== Human plasma metabolites in necrotizing soft-tissue infection compared with non-infected surgical patients ==

Necrotizing soft-tissue infections are rapidly spreading bacterial infections that destroy skin, fat, fascia or muscle. They are caused by group A or G streptococci, Staphylococcus aureus or mixed flora, and they often come with sepsis and organ failure. EDTA plasma from patients with these infections, enrolled at several Scandinavian hospitals, was compared with plasma from non-infected surgical patients. Small polar metabolites were derivatized and measured by gas chromatography time-of-flight mass spectrometry.

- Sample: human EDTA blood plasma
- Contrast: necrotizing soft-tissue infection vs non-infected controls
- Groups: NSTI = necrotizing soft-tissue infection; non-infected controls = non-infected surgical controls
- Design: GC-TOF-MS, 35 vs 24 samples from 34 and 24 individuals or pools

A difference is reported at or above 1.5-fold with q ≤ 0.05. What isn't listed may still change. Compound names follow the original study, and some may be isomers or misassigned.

Of 85 compounds tested, 14 were higher and 10 lower in “NSTI” than in “non-infected controls”.

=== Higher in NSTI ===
Isomaltose: 5.9×, 35/35 agree; Mannitol: 2.6×, 28/35 agree; Glucuronic acid: 2.5×, 34/35 agree; Ribose: 2.4×, 35/35 agree; 3,4-Dihydroxybutanoic acid: 2×, 31/35 agree; Threonic acid: 1.8×, 31/35 agree; Creatinine: 1.8×, 30/35 agree; myo-Inositol: 1.7×, 26/35 agree; Hydroxybutyric acid: 1.7×, 31/35 agree; Maltose: 1.7×, 28/35 agree; Kynurenine: 1.7×, 30/35 agree; 3-Hydroxyisovaleric acid: 1.6×, 34/35 agree; Tartaric acid: 1.6×, 31/35 agree; Taurine: 1.6×, 21/30 agree.

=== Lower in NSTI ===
LPC 16:0: 4.1×, 35/35 agree; LPC 18:0: 3.7×, 35/35 agree; Tryptophan: 2.3×, 35/35 agree; Aminomalonic acid: 1.9×, 30/35 agree; Citric acid: 1.8×, 33/35 agree; S-Methylcysteine: 1.7×, 35/35 agree; alpha-Tocopherol: 1.6×, 32/35 agree; Adenosine: 1.6×, 29/35 agree; 1,5-Anhydroglucitol: 1.5×, 27/35 agree; Fructose: 1.5×, 30/35 agree.

Tryptophan falls while kynurenine rises, which fits activation of tryptophan breakdown along the kynurenine pathway during systemic inflammation. Both lysophosphatidylcholines drop about fourfold, a pattern typical of sepsis, and higher creatinine points to impaired kidney function. The patients were critically ill and under intensive treatment, so some of the raised sugars and polyols, such as mannitol and isomaltose, may reflect infusions, drugs or reduced renal clearance rather than the infection itself. The 35 patient samples come from 34 individuals, so one patient is represented twice.